== Phosphogluconate dehydratase (edd), Helicobacter pylori ==

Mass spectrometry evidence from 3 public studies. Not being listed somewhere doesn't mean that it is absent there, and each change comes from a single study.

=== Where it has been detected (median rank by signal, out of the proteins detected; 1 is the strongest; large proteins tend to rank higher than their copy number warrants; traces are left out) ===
- cultured cells | #280 of 1100 (3 studies, 200 to 290)

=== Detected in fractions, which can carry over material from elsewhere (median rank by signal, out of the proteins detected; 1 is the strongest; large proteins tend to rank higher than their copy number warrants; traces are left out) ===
- cultured cells, shaving supernatant | #110 of 800 (1 study)

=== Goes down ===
- trypsin shaving vs no trypsin, 20 min, unfixed cells [shaving supernatant of live Helicobacter pylori strain J99 cells]: 1.5x (n=4)